Discs large MAGUK scaffold protein 3 (DLG3), Gallus gallus [A0A3Q2U4B8]

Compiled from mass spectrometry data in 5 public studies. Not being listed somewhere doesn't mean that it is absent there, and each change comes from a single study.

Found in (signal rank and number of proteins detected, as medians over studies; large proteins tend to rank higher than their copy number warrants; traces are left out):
  brain	rank 1500 of 6300 (1 study)
  DT40 cells	rank 1900 of 4100 (1 study)
  midbrain	rank 2600 of 5800 (1 study)
  chondrogenic micromass culture	rank 3200 of 5900 (1 study)
  liver	rank 3300 of 5300 (1 study)

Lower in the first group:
  chondrogenic micromass cultures from chicken embryonic limb bud chondroprogenitor cells; day 15 vs day 1 of chondrogenic culture: 1.5x (n=3)